**Metabolites detected in the right ventricular free wall of male control rats (1 to 338 of 676)**

Right ventricular free walls were taken from male rats that served as PBS-injected controls in a study of monocrotaline-induced pulmonary arterial hypertension. The tissue was snap frozen and profiled by untargeted reversed-phase liquid chromatography–mass spectrometry in positive ion mode. The values are relative, so they describe which molecules were detected rather than absolute amounts.

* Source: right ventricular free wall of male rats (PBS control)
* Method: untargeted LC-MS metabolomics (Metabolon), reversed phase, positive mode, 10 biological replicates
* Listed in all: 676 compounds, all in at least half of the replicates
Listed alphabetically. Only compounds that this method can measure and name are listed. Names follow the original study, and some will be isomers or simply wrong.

| name | detected in |
| --- | --- |
| 1,5-Anhydroglucitol | 10/10 |
| 1-Carboxyethylisoleucine | 10/10 |
| 1-Carboxyethylleucine | 10/10 |
| 1-Carboxyethylphenylalanine | 10/10 |
| 1-Carboxyethyltyrosine | 10/10 |
| 1-Carboxyethylvaline | 10/10 |
| 1-Methyl-4-imidazoleacetic acid | 10/10 |
| 1-Methyl-5-imidazoleacetic acid | 10/10 |
| 1-Methyladenosine | 10/10 |
| 1-Methylhistidine | 10/10 |
| 1-Methylnicotinamide | 10/10 |
| 1-Ribosylimidazoleacetic acid (tentative) | 10/10 |
| 12-HETE | 10/10 |
| 12-HHTrE | 5/10 |
| 13-HODE or 9-HODE | 10/10 |
| 18-Methylnonadecanoic acid | 8/10 |
| 2'-Deoxyuridine | 10/10 |
| 2'-O-Methyluridine | 7/10 |
| 2,3-Dihydroxy-5-methylthio-4-pentenoic acid (tentative) | 10/10 |
| 2,3-Dihydroxybutyric acid | 10/10 |
| 2,3-Dihydroxyisovaleric acid | 10/10 |
| 2,4-Dihydroxybutyric acid | 10/10 |
| 2,6-Dihydroxybenzoic acid | 10/10 |
| 2-Aminoadipic acid | 10/10 |
| 2-Aminoheptanoic acid | 9/10 |
| 2-Aminophenol sulfate | 10/10 |
| 2-Hydroxybutyric acid or 2-Hydroxyisobutyric acid | 10/10 |
| 2-Hydroxydecanoic acid | 10/10 |
| 2-Hydroxyglutaric acid | 10/10 |
| 2-Hydroxyheptanoic acid (tentative) | 10/10 |
| 2-Hydroxyisovaleric acid | 10/10 |
| 2-Hydroxyoctanoic acid | 5/10 |
| 2-Methylcitric acid or Homocitric acid | 10/10 |
| 2-Naphthol sulfate | 10/10 |
| 2-O-Methylascorbic acid | 10/10 |
| 2-Oxoarginine (tentative) | 8/10 |
| 2-Oxoglutaric acid | 10/10 |
| 3'-AMP | 10/10 |
| 3'-Dephospho-acetyl-CoA | 10/10 |
| 3'-Dephospho-CoA-glutathione (tentative) | 10/10 |
| 3,4-Dihydroxybutyric acid | 10/10 |
| 3-Amino-2-piperidone | 7/10 |
| 3-Hydroxy-2-ethylpropionic acid | 10/10 |
| 3-Hydroxy-3-methylglutaric acid | 10/10 |
| 3-Hydroxybutyric acid | 10/10 |
| 3-Hydroxydodecanoic acid | 10/10 |
| 3-Hydroxyhexanoic acid | 10/10 |
| 3-Hydroxyhexanoylcarnitine | 6/10 |
| 3-Hydroxyisobutyric acid | 10/10 |
| 3-Hydroxyisovaleric acid | 10/10 |
| 3-Hydroxyisovalerylcarnitine | 10/10 |
| 3-Hydroxyoctanoic acid | 10/10 |
| 3-Hydroxyoleic acid (tentative) | 10/10 |
| 3-Hydroxytetradecanoic acid | 10/10 |
| 3-Methoxytyrosine | 10/10 |
| 3-Methylglutaconic acid | 10/10 |
| 3-Methylhistidine | 10/10 |
| 3-Phenylpropanoic acid | 10/10 |
| 3-Phosphoglyceric acid | 10/10 |
| 3-Ureidopropionic acid | 10/10 |
| 4-Acetylphenyl sulfate | 8/10 |
| 4-Ethylphenol glucuronide | 10/10 |
| 4-Ethylphenyl sulfate | 10/10 |
| 4-Guanidinobutanoic acid | 10/10 |
| 4-Hydroxybutyric acid | 10/10 |
| 4-Hydroxyglutamic acid | 10/10 |
| 4-Hydroxynonenal-glutathione | 10/10 |
| 4-Hydroxyphenyllactic acid | 10/10 |
| 4-Methylcatechol sulfate | 10/10 |
| 4-Pyridoxic acid | 10/10 |
| 4-Vinylphenol sulfate | 9/10 |
| 5'-Methylthioadenosine | 10/10 |
| 5,6-Dihydrouridine | 10/10 |
| 5-(Galactosylhydroxy)lysine | 10/10 |
| 5-Aminovaleric acid | 10/10 |
| 5-Aminovaleric acid betaine | 10/10 |
| 5-Hydroxyindoleacetic acid | 9/10 |
| 5-Hydroxylysine | 10/10 |
| 5-Methyl-2'-deoxycytidine | 10/10 |
| 5-Methylcytidine | 10/10 |
| 5-Methyluridine | 10/10 |
| 6-Phosphogluconic acid | 10/10 |
| 7-HOCA | 7/10 |
| 7-Ketodeoxycholic acid | 5/10 |
| Acetyl-CoA | 10/10 |
| Acetylcholine | 6/10 |
| Acetylphosphate | 10/10 |
| Acisoga | 10/10 |
| Aconitic acid | 10/10 |
| Adenine | 10/10 |
| Adenosine | 10/10 |
| Adenosine 3',5'-diphosphate | 10/10 |
| Adenylosuccinic acid | 10/10 |
| ADP | 10/10 |
| ADP-ribose | 10/10 |
| AICAR | 7/10 |
| Alanine | 10/10 |
| Alanylleucine | 7/10 |
| Allantoin | 10/10 |
| alpha-Ketoglutaramate (tentative) | 10/10 |
| alpha-Muricholic acid | 8/10 |
| alpha-Tocopherol | 10/10 |
| alpha-Tocotrienol | 10/10 |
| AMP | 10/10 |
| Anserine | 10/10 |
| Arabitol or Xylitol | 10/10 |
| Arabonic acid or Xylonic acid | 10/10 |
| Arachidonic acid | 10/10 |
| Arachidonoyl ethanolamide | 10/10 |
| Arachidonoyl-CoA | 7/10 |
| Arginine | 10/10 |
| Argininosuccinic acid | 10/10 |
| Ascorbic acid | 7/10 |
| Ascorbic acid 3-sulfate (tentative) | 10/10 |
| Asparagine | 10/10 |
| Aspartic acid | 10/10 |
| Azelaic acid | 10/10 |
| Behenic acid (tentative) | 10/10 |
| Benzoic acid | 10/10 |
| beta-Alanine | 10/10 |
| beta-Citrylglutamic acid | 10/10 |
| beta-Muricholic acid | 10/10 |
| beta-Sitosterol | 10/10 |
| Betaine | 10/10 |
| Bilirubin | 5/10 |
| Biliverdin | 10/10 |
| Butyryl-CoA or Isobutyryl-CoA | 6/10 |
| C-Glycosyltryptophan | 10/10 |
| cAMP | 10/10 |
| Campesterol | 10/10 |
| CAR 10:0 | 10/10 |
| CAR 10:0;OH | 10/10 |
| CAR 10:1 | 10/10 |
| CAR 12:0 | 10/10 |
| CAR 12:1 | 10/10 |
| CAR 14:0 | 10/10 |
| CAR 14:1 (tentative) | 10/10 |
| CAR 15:0 (tentative) | 10/10 |
| CAR 16:0 | 10/10 |
| CAR 16:0;OH | 10/10 |
| CAR 16:1 (tentative) | 10/10 |
| CAR 17:0 (tentative) | 10/10 |
| CAR 18:0 | 10/10 |
| CAR 18:1 | 10/10 |
| CAR 18:1;OH | 10/10 |
| CAR 18:2 (tentative) | 10/10 |
| CAR 18:3 (tentative) | 10/10 |
| CAR 20:0 (tentative) | 10/10 |
| CAR 20:1 (tentative) | 10/10 |
| CAR 20:2 (tentative) | 10/10 |
| CAR 20:3 (tentative) | 10/10 |
| CAR 20:4 | 10/10 |
| CAR 22:0 (tentative) | 10/10 |
| CAR 22:1 (tentative) | 10/10 |
| CAR 22:2 (tentative) | 10/10 |
| CAR 22:3 (tentative) | 7/10 |
| CAR 22:4 (tentative) | 10/10 |
| CAR 22:5 (tentative) | 8/10 |
| CAR 22:6 (tentative) | 10/10 |
| CAR 24:0 (tentative) | 10/10 |
| CAR 24:1 (tentative) | 10/10 |
| CAR 24:2 (tentative) | 10/10 |
| CAR 26:1 (tentative) | 10/10 |
| CAR 2:0 | 10/10 |
| CAR 3:0 | 10/10 |
| CAR 3:0;DC | 10/10 |
| CAR 4:0 | 10/10 |
| CAR 4:0;DC | 10/10 |
| CAR 4:0;OH | 10/10 |
| CAR 4:1 | 7/10 |
| CAR 5:0 | 10/10 |
| CAR 6:0 | 10/10 |
| CAR 6:0;OH | 10/10 |
| CAR 8:0 | 10/10 |
| CAR 8:0;OH | 10/10 |
| CAR 9:0 | 10/10 |
| Carnitine | 10/10 |
| Carnosine | 10/10 |
| Catechol sulfate | 10/10 |
| CDP | 10/10 |
| CDP-choline | 10/10 |
| CDP-ethanolamine | 10/10 |
| Cer 18:0;O2/16:0 | 6/10 |
| Cer 18:1;O2/16:0 | 10/10 |
| Cer 18:1;O2/16:0;OH | 7/10 |
| Cer 18:1;O2/18:0 (tentative) | 10/10 |
| Cer 18:2;O2/16:0 (tentative) | 10/10 |
| Cer 35:1;O2 (tentative) | 7/10 |
| Chenodeoxycholic acid | 10/10 |
| chiro-Inositol | 10/10 |
| Cholest-4-en-3-one | 10/10 |
| Cholesterol | 10/10 |
| Cholesterol sulfate | 10/10 |
| Cholic acid | 10/10 |
| Choline | 10/10 |
| Citric acid | 10/10 |
| Citrulline | 10/10 |
| CMP | 10/10 |
| CMP-N-acetylneuraminic acid | 8/10 |
| CoA | 10/10 |
| CoA-glutathione (tentative) | 10/10 |
| Corticosterone | 10/10 |
| Creatine | 10/10 |
| Creatinine | 10/10 |
| Cystathionine | 10/10 |
| Cysteine | 10/10 |
| Cysteine-glutathione disulfide | 10/10 |
| Cystine | 7/10 |
| Cytidine | 10/10 |
| Cytosine | 7/10 |
| Daidzein | 5/10 |
| Daidzein sulfate | 9/10 |
| dAMP | 10/10 |
| dCMP | 10/10 |
| Dehydroascorbic acid | 10/10 |
| Deoxyadenosine | 10/10 |
| Deoxycarnitine | 10/10 |
| Deoxycytidine | 10/10 |
| Deoxyguanosine | 10/10 |
| Deoxyinosine | 10/10 |
| Dephospho-CoA | 5/10 |
| DG 16:0_18:2 (tentative) | 10/10 |
| DG 16:0_22:6 (tentative) | 10/10 |
| DG 18:0/20:4 (tentative) | 10/10 |
| DG 18:1_18:2 | 9/10 |
| DG 18:1_20:4 (tentative) | 10/10 |
| DG 18:2_20:4 (tentative) | 10/10 |
| DG 34:3 (tentative) | 8/10 |
| DHA | 10/10 |
| Dihydroorotic acid | 8/10 |
| Dihydroxyacetone phosphate | 10/10 |
| Dimethylglycine | 10/10 |
| Dimethylmalonic acid | 10/10 |
| Docosahexaenoyl ethanolamide | 10/10 |
| Enterolactone sulfate | 5/10 |
| EPA | 10/10 |
| Equol glucuronide | 10/10 |
| Equol sulfate | 10/10 |
| Ergothioneine | 10/10 |
| Erythritol | 10/10 |
| Erythronic acid (tentative) | 10/10 |
| Ethyl beta-glucopyranoside | 8/10 |
| Ethylmalonic acid | 10/10 |
| FA 10:1 (tentative) | 8/10 |
| FA 12:1 | 10/10 |
| FA 12:2 (tentative) | 10/10 |
| FA 14:1 | 10/10 |
| FA 14:2 (tentative) | 10/10 |
| FA 16:2 | 10/10 |
| FA 16:3 | 10/10 |
| FA 17:0 | 10/10 |
| FA 17:1 | 10/10 |
| FA 18:3 | 10/10 |
| FA 19:0 | 10/10 |
| FA 19:1 | 10/10 |
| FA 20:0 | 10/10 |
| FA 20:1 | 10/10 |
| FA 20:2 | 10/10 |
| FA 20:3 | 10/10 |
| FA 22:1 | 10/10 |
| FA 22:2 | 10/10 |
| FA 22:4 | 10/10 |
| FA 22:5 | 10/10 |
| FA 24:6 | 10/10 |
| FA 6:0 | 10/10 |
| FA 7:0 | 8/10 |
| FA 8:0 | 10/10 |
| FAD | 10/10 |
| Ferulic acid 4-sulfate | 10/10 |
| FMN | 10/10 |
| Fructose | 10/10 |
| Fructose 1,6-bisphosphate | 10/10 |
| Fructosyllysine | 10/10 |
| Fumaric acid | 10/10 |
| Galactonic acid | 8/10 |
| Galactose 1-phosphate | 7/10 |
| gamma-Glutamyl-epsilon-lysine | 10/10 |
| gamma-Glutamylglutamic acid | 6/10 |
| gamma-Glutamylglutamine | 10/10 |
| gamma-Glutamylhistidine | 7/10 |
| gamma-Glutamylleucine | 10/10 |
| gamma-Glutamylphenylalanine | 7/10 |
| gamma-Glutamylthreonine | 10/10 |
| gamma-Glutamylvaline | 10/10 |
| gamma-Tocopherol or beta-Tocopherol | 10/10 |
| gamma-Tocotrienol | 10/10 |
| Gluconic acid | 10/10 |
| Glucosamine 6-phosphate | 10/10 |
| Glucose | 10/10 |
| Glucose 6-phosphate | 10/10 |
| Glucuronic acid | 10/10 |
| Glutamic acid | 10/10 |
| Glutamic acid 5-methyl ester | 10/10 |
| Glutamine | 10/10 |
| Glutaric acid | 10/10 |
| Glutathione | 10/10 |
| Glutathione disulfide | 10/10 |
| Glyceric acid | 10/10 |
| Glycerol | 10/10 |
| Glycerol 3-phosphate | 10/10 |
| Glycerophosphocholine | 10/10 |
| Glycerophosphoethanolamine | 10/10 |
| Glycerophosphoglycerol | 10/10 |
| Glycerophosphoinositol (tentative) | 10/10 |
| Glycerophosphoserine (tentative) | 8/10 |
| Glycine | 10/10 |
| Glycylleucine | 10/10 |
| Glycylvaline | 10/10 |
| GMP | 10/10 |
| Guaiacol sulfate | 10/10 |
| Guanidoacetic acid | 10/10 |
| Guanine | 10/10 |
| Guanosine | 10/10 |
| Gulonic acid (tentative) | 10/10 |
| Heme | 10/10 |
| Hercynine (tentative) | 9/10 |
| Hexadecanedioic acid | 10/10 |
| Hexanoyltaurine | 10/10 |
| HexCer 18:1;O2/16:0 | 10/10 |
| HexPE 18:0_20:4 | 9/10 |
| Hippuric acid | 10/10 |
| Histamine | 10/10 |
| Histidine | 10/10 |
| Histidine methyl ester | 10/10 |
| Homoarginine | 10/10 |
| Homostachydrine (tentative) | 10/10 |
| Hydroquinone sulfate | 10/10 |
| Hydroxyproline | 10/10 |
| Hydroxytrimethyllysine (tentative) | 10/10 |
| Hypotaurine | 10/10 |
| Hypoxanthine | 10/10 |
| Imidazoleacetic acid | 10/10 |
| Imidazolelactic acid | 9/10 |
| Imidazolepropionic acid | 10/10 |
| IMP | 10/10 |
| Indole-3-carboxaldehyde | 10/10 |
| Indoleacetic acid | 10/10 |
| Indoleacrylic acid | 10/10 |

The list includes molecules typical of cardiac muscle, such as carnosine, anserine, phosphocreatine, free carnitine and a long series of acylcarnitines reflecting the heart's reliance on fatty acid oxidation. Soy isoflavone products such as daidzein and equol conjugates most likely come from the chow and reach the heart through the blood.